## Olee1-like protein (LOC107928387), Gossypium hirsutum

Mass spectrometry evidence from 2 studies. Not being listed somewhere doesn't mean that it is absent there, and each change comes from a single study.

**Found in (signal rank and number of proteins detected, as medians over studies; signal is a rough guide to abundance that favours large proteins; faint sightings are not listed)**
- pollen — #81 of 810 (1 study)
- mature pollen — #200 of 4400 (1 study)
- pollen, binucleate microspore stage — #940 of 4500 (1 study)